## MEMO1 – Protein MEMO1 in Gallus gallus

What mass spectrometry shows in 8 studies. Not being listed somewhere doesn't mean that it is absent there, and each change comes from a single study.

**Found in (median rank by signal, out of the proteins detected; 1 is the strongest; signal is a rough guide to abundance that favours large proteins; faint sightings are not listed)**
- chondrogenic micromass culture: #1300 of 5900 (1 study)
- liver: #1600 of 5300 (1 study)
- DT40 cells: #1700 of 5100 (2 studies, 1100 to 2200)
- brain: #2000 of 6300 (1 study)
- midbrain: #2800 of 5800 (1 study)
- bursa of Fabricius (Gallus gallus with Reticuloendotheliosis virus): #3100 of 5600 (1 study)

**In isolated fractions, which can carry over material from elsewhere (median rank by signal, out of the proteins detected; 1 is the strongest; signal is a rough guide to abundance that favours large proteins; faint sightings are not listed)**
- DT40 cells, chromatin: #1600 of 5700 (1 study)

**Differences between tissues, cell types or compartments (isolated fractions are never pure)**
- migrasomes (trypsin) vs cell body — Gallus gallus embryo cells — 1.5-fold lower (n=2)